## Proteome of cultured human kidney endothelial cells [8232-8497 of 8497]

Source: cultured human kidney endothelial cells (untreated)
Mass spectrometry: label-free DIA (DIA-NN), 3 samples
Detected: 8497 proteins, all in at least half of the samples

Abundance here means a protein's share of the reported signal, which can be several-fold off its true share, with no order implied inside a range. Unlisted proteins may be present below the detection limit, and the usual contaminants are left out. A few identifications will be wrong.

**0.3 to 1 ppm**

A4GALT
ABCB11
ABHD17C
ACAP3
ADAMTS9
ADCK5
ADCY7
ADIPOR1
ADNP2
ADSS1
AJUBA
ALDH5A1
ALPK3
ANKRD10
ARID4A
ARSJ
ASNSD1
ATAD2
ATP2A3
ATP2B2
ATP7B
BACH1
BCL6B
BIRC5
BLZF1
BMP4
C9orf72
CBX4
CCP110
CD302
CDCA2
CDCA5
CEBPB
CEBPD
CELSR1
CENPH
CENPL
CENPU
CEP135
CFB
CGAS
CHST11
CHST3
CNKSR3
COA8
COQ2
CPEB4
CPS1
CPT1C
CRACR2B
CRCP
CRISPLD1
CRY2
CTC1
DAGLA
DDIT4
DEAF1
DIP2C
DIS3L
DISC1
DNAH8
DTX3
DYNC2I1
EID2
ELK4
ENTPD4
ENTPD7
EPC2
EPS8L1
EXOC3L2
FAM117A
FAM118A
FAM124A
FAM219B
FAM76A
FAM78A
FANCA
FBLN7
FBXL2
FBXO6
FCHO1
FIRRM
FZD8
GBP6/GBP4
GID4
GJC1
GTDC1
IFNAR1
IFT43
IFT80
IL10RB
IL15RA
IL16
ING2
INO80D
IPMK
IRF7
ITGA4
ITPRIPL2
KANSL2
KIAA1549
KLHL24
KMT2B
KMT2C
LACC1
LCMT2
LDLRAD3
LIFR
LIPT1
LYSMD1
MAP3K1
MARK1
MCRIP2
MEIS1/MEIS2
MELK
MID2
MLLT10
MLLT6
MMS22L
MRNIP
MTF2
MTG2
MYH2
N4BP2
N4BP2L2
NCOA2
NDFIP2
NDN
NEU3
NINJ1
NPHP4
NRG1
NTHL1
OBSL1
OPLAH
OSMR
PAPLN
PBX1
PDE4B
PELI1
PIAS3
PLEKHA4
PLXNB3
POLL
PPFIBP2
PRG4
PRICKLE2
PRKCQ
PTPDC1
PTPRS
PTS
RAD18
RAD51C
RAMP2
RASGRP3
RBFA
RBL1
RCBTB1
RESF1
REX1BD
RFTN2
RIMKLB
RMI2
RNF135
RNF144B
RNF6
RTL10
RUBCN
SAMTOR
SANBR
SAPCD2
SCLT1
SDC4
SEMA6A
SENP5
SFR1
SH3BP5L
SIRT7
SLC22A4
SLC35C2
SLC35D2
SLC5A3
SLITRK4
SMAD6
SMARCD3
SMIM11
SMIM7
SNAPC3
SOWAHC
SPNS2
SPRING1
SREBF2
STAB2
STK17B
STK35
STX1A
TAF1C
TBXAS1
TCTN2
TICAM1
TIMELESS
TIPIN
TLE2
TMCO6
TMEM143
TMEM62
TNFRSF14
TNFRSF21
TNFSF15
TOB2
TOMM7
TPRN
TRAF5
TRDMT1
TRIM2
TRMT13
TRMT2B
UBE2Q2
UBOX5
USP30
USP35
USP53
UVSSA
VAT1L
VAV3
WDFY2
WDR62
WDR76
WHR1
XAF1
ZBTB20
ZC3H3
ZCCHC7
ZFPM2
ZFYVE28
ZNF106
ZNF189
ZNF217
ZNF276
ZNF277
ZNF407
ZNF532
ZNF639
ZNF646
ZNF654
ZNF791
ZNF792
ZNF865
ZNG1A
ZSCAN18

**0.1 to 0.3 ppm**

BTN3A1
CPXM1
CSF2RB
E2F3
EFNB3
FICD
HACD1
RASA4
RCBTB2
SBNO2
SKI
TATDN2
TLL1
VEGFC
ZNF146
ZNF267